**Saccharomyces cerevisiae PEX11, Peroxisomal membrane protein PMP27**

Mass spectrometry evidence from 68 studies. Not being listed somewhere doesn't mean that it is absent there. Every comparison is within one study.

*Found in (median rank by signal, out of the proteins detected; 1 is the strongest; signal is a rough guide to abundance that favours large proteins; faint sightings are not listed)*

• meiotic cells  no. 670 of 2600 (1 study)
• cultured cells  no. 1200 of 3500 (51 studies, middle half 830 to 1600)
• colonies  no. 1500 of 2500 (1 study)

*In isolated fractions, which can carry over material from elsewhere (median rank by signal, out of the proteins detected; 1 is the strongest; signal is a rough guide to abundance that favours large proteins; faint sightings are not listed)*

• cultured cells, mitochondria  no. 350 of 2900 (4 studies, 320 to 560)
• cultured cells, insoluble fraction  no. 560 of 3200 (1 study)
• cultured cells, 24,000 g pellet  no. 620 of 3400 (1 study)
• cultured cells, carbonate-washed membranes  no. 610 of 2900 (1 study)
• cultured cells, 12,000 g pellet  no. 690 of 3600 (1 study)
• cultured cells, vacuolar membrane  no. 620 of 2600 (1 study)
• cultured cells, vacuoles  no. 570 of 2000 (1 study)
• cultured cells, 1,000 g pellet  no. 1000 of 3900 (1 study)
• cultured cells, 3,000 g pellet  no. 1000 of 3900 (1 study)
• cultured cells, chromatin  no. 1200 of 4600 (1 study)
• cultured cells, 6,000 g pellet  no. 1200 of 4000 (1 study)

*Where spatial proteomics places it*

• peroxisome  yeast cells
• endoplasmic reticulum (UniProt gives peroxisome)  yeast cells

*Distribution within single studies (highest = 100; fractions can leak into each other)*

• fractions of cultured cells: ER membranes, Rtn1 immunoisolation 100, carbonate-washed membranes 86, crude membranes 39, whole 12
• fractions of cultured cells: 12,000 g pellet 100, 24,000 g pellet 95, 3,000 g pellet 92, 1,000 g pellet 90, down to 78,000 g pellet 6

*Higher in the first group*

• Saccharomyces cerevisiae cells | ethanol vs glucose as carbon source, wild type | 3.7-fold (n=4)
• whole cells of Saccharomyces cerevisiae strain BY4741 | oleate vs glucose as carbon source | 14-fold (n=4)
• haploid Saccharomyces cerevisiae cells grown in SCD medium | glucose starvation in SC medium for 20 h vs exponential growth in glucose medium | 2.5-fold (n=4)

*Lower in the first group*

• Saccharomyces cerevisiae chemostat cultures at dilution rate 0.2 per hour | nitrogen limitation (C/N 30) vs carbon limitation | 2.2-fold (n=2)
• Saccharomyces cerevisiae chemostat cultures at dilution rate 0.2 per hour | nitrogen limitation (C/N 50) vs carbon limitation | 2.6-fold (n=2)
• Saccharomyces cerevisiae chemostat cultures at dilution rate 0.2 per hour | nitrogen limitation (C/N 115) vs carbon limitation | 2.8-fold (n=2)
• Saccharomyces cerevisiae cells | 42 °C for 60 min vs 25 °C, Hsf1-depleted Msn2/4-deleted cells | 3.1-fold (n=3)
• Saccharomyces cerevisiae cells | 37 °C for 60 min vs 25 °C, Hsf1-depleted Msn2/4-deleted cells | 2.2-fold (n=3)
• Saccharomyces cerevisiae anchor-away strain cells | 42 °C for 30 min vs 25 °C, Hsf1-depleted Msn2/4-deleted cells | 1.6-fold (n=3)
• clarified lysate of Saccharomyces cerevisiae BY4742 cells from log-phase culture | desiccated and rehydrated soluble fraction vs total lysate | 4.8-fold (n=3)
• haploid Saccharomyces cerevisiae cells grown in SCD medium | antimycin A vs no antimycin A, 20 h glucose starvation | 2.8-fold (n=4)
• mitochondria isolated from Saccharomyces cerevisiae YPH499 cells | 37 °C vs 23 °C in wild type | 1.6-fold (n=4)

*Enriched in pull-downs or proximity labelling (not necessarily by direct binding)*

• IgG-Sepharose affinity purifications from oleate-grown Saccharomyces cerevisiae cells | Pex18-TPA pull-down vs untagged control pull-down | 390-fold (n=3)
• pull-downs from Saccharomyces cerevisiae cell lysates | microcystin-LR beads (rapamycin-treated cells) vs empty beads | 7.8-fold (n=3)
• pull-downs from Saccharomyces cerevisiae cell lysates | microcystin-LR beads (exponentially growing cells) vs empty beads | 6.8-fold (n=3)
• streptavidin pull-downs of biotinylated proteins from isolated mitochondria of Saccharomyces cerevisiae | intermembrane space APEX vs no APEX, wild type | quantified only in WT IMS-APEX (n=4)